== RNA polymerase-associated protein Rtf1 (Rtf1) in Drosophila melanogaster ==

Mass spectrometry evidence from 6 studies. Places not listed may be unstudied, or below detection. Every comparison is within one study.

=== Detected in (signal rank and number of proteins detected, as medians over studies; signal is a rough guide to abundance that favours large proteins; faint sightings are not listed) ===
• S2R+ cells	no. 1500 of 4200 (1 study)
• head	no. 3400 of 5800 (2 studies, 3200 to 3500)
• prepupa	no. 4200 of 6900 (1 study)

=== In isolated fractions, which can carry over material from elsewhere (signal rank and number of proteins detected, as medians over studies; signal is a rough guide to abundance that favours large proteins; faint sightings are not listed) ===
• L2-4 cells, final pellet	no. 470 of 3300 (1 study)

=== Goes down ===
• P. entomophila infection (16 h) vs uninfected — dissected guts of adult male Drosophila melanogaster — 1.6x (n=5)
• P. entomophila infection (16 h) vs uninfected — dissected guts of adult female Drosophila melanogaster — 1.7x (n=5)